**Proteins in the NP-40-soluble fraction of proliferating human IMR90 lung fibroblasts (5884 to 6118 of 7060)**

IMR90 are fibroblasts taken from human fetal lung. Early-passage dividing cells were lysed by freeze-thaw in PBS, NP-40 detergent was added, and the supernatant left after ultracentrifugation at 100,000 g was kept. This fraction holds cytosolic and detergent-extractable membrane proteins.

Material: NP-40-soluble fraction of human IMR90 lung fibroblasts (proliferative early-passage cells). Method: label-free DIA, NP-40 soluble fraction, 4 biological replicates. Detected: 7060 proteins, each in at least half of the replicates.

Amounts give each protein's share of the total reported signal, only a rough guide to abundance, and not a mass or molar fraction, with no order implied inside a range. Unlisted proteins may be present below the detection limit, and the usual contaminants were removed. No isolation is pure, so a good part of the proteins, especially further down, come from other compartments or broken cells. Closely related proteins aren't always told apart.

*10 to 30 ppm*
Gene	Accession
A0A6Q8PF18	A0A6Q8PF18
ABHD6	Q9BV23
AFG2A	Q8NB90
AKAP17A	Q02040
AKTIP	Q9H8T0
ARIH2	O95376
ATE1	O95260
ATP11B	Q9Y2G3
ATP8B2	P98198
B3GNT9	Q6UX72
BRD2	P25440
BTD	P43251
CACNB3	P54284
CARD8	Q9Y2G2
CC2D1A	Q6P1N0
CDK12	Q9NYV4
CEBPD	P49716
CENPK	Q9BS16
CEP170B	Q9Y4F5
CHKB	Q9Y259
COG3	Q96JB2
COQ5	Q5HYK3
CORIN	Q9Y5Q5
CRTC3	Q6UUV7
CUEDC1	Q9NWM3
CYB5R4	Q7L1T6
DCBLD1	Q8N8Z6
DDX24	Q9GZR7
DENND4B	O75064
DERA	Q9Y315
DHX35	Q9H5Z1
DICER1	Q9UPY3
DIP2C	Q9Y2E4
DLG5	Q8TDM6
DVL1	O14640
DYNC2H1	Q8NCM8
E9PCH4	E9PCH4
ELOVL4	Q9GZR5
ERVK3-1	B3KNS4
EYA3	Q99504
F8A1	P23610
FLCN	Q8NFG4
FRMD4A	Q9P2Q2
HAUS3	Q68CZ6
HAUS5	O94927
HEATR5B	Q9P2D3
HERC2	O95714
KCMF1	Q9P0J7
KCTD17	Q8N5Z5
KCTD2	Q14681
KIZ	Q2M2Z5
LAGE3	Q14657
LPIN3	Q9BQK8
LRIG2	O94898
LRRC8C	Q8TDW0
LRRC8E	Q6NSJ5
LZTR1	Q8N653
MAK16	Q9BXY0
MAP2K6	P52564
MAPDA	Q6DHV7
MARK2	Q7KZI7
MATN2	O00339
MAU2	Q9Y6X3
MED16	Q9Y2X0
MFAP4	P55083
MPRIP	A0A494BZV2
MTIF3	Q9H2K0
MYO10	Q9HD67
NAXD	Q8IW45
NBAS	A2RRP1
NECTIN1	Q15223
NHSL1	Q5SYE7
NOC4L	Q9BVI4
NTN4	Q9HB63
NUDT18	Q6ZVK8
OCRL	Q01968
PEAR1	Q5VY43
PEX16	Q9Y5Y5
PHACTR2	J3KP75
PHRF1	Q9P1Y6
PLEKHA4	Q9H4M7
PLEKHA6	Q9Y2H5
PLXNB1	O43157
PNN	Q9H307
PNPLA2	Q96AD5
POSTN	Q15063
PPP1R9B	Q96SB3
PRSS12	P56730
RALGAPA1	A0A1B0GUI1
RANBP10	Q6VN20
RBCK1	Q9BYM8
RCC1L	Q96I51
RCL1	Q9Y2P8
RFXAP	O00287
RIN3	Q8TB24
RMND5A	Q9H871
RNF31	Q96EP0
RNGTT	O60942
RPAP1	Q9BWH6
RRP15	Q9Y3B9
RSBN1	Q5VWQ0
SFXN2	Q96NB2
SIRT1	Q96EB6
SIX4	Q9UIU6
SKA3	Q8IX90
SLC20A2	Q08357
SLC38A10	Q9HBR0
SLMAP	Q14BN4
ST6GALNAC4	Q9H4F1
STARD10	Q9Y365
SYDE1	Q6ZW31
TADA3	O75528
TANK	Q92844
TBC1D25	Q3MII6
TBC1D8B	Q0IIM8
TLK2	Q86UE8
TRAF5	O00463
TRIM5	Q9C035
TRIP4	Q15650
TRIT1	Q9H3H1
TRPV4	Q9HBA0
TSR3	Q9UJK0
TTF2	Q9UNY4
TTI1	O43156
TUBA1C	Q9BQE3
VPS11	Q9H270
VPS13A	Q96RL7
VPS13B	Q7Z7G8
VPS39	Q96JC1
VRK3	Q8IV63
WARS2	Q9UGM6
XYLB	O75191
ZNF318	Q5VUA4
ZNF598	Q86UK7
ZZEF1	O43149

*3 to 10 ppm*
Symbol	Protein id
ACAA1	P09110
ACTR6	Q9GZN1
ALKBH7	Q9BT30
AMPD3	Q01432
ANGEL2	Q5VTE6
ANKRD44	Q8N8A2
ARHGEF11	O15085
B3GALNT1	O75752
BAIAP2L1	Q9UHR4
BMS1	Q14692
C3orf38	Q5JPI3
C9orf72	Q96LT7
CACTIN	Q8WUQ7
CAND2	O75155
CCNT1	O60563
CD99L2	Q8TCZ2
CENPH	Q9H3R5
CHCHD4	Q8N4Q1
CIBAR1	A1XBS5
CREB3L1	Q96BA8
CRELD1	Q96HD1
CTNNAL1	Q9UBT7
DCAF1	Q9Y4B6
DMWD	Q09019
DROSHA	Q9NRR4
DSG2	Q14126
ELK1	P19419
EMSY	Q7Z589
EPB41L5	Q9HCM4
ERBB2	P04626
EXTL3	O43909
FAM174A	Q8TBP5
FHIP1B	Q8N612
FOXP4	Q8IVH2
GEMIN4	P57678
HEG1	Q9ULI3
HPS1	Q92902
IFT20	Q8IY31
IRS2	Q9Y4H2
ITPK1	Q13572
JMY	Q8N9B5
KATNA1	O75449
KLF16	Q9BXK1
LRWD1	Q9UFC0
LTN1	O94822
MED30	Q96HR3
MON1A	Q86VX9
MPG	P29372
MYO18A	Q92614
NHSL3	Q9P206
NUCKS1	Q9H1E3
NUMBL	Q9Y6R0
OTUD5	Q96G74
PAPPA	Q13219
PCLAF	Q15004
PCNT	O95613
PDS5A	Q29RF7
PIGB	Q92521
PKNOX1	P55347
PLEKHJ1	Q9NW61
PPIL2	Q13356
PRKCD	Q05655
PTPRA	P18433
R3HDM1	Q15032
RAB11FIP2	Q7L804
RBM7	Q9Y580
RHOQ	P17081
RNFT1	Q5M7Z0
ROMO1	P60602
RPRD2	Q5VT52
SGCB	Q16585
SH3RF1	Q7Z6J0
SIN3B	O75182
SLC18B1	Q6NT16
SLC25A33	Q9BSK2
SLC2A3	P11169
SLC9A6	Q92581
SNX25	A0A494C0S0
SON	P18583
SSNA1	O43805
ST3GAL2	Q16842
ST3GAL4	Q11206
STIM2	Q9P246
STK11IP	Q8N1F8
STRADB	Q9C0K7
TCEAL9	Q9UHQ7
TEX2	Q8IWB9
TFIP11	Q9UBB9
TLE1	Q04724
TMEM131	Q92545
TOX4	O94842
TRMT61B	Q9BVS5
TXNDC16	Q9P2K2
UBTD1	Q9HAC8
UPF3B	Q9BZI7
VWA5A	O00534
WDR20	Q8TBZ3
WSB2	Q9NYS7
ZFAND6	Q6FIF0
ZNF516	Q92618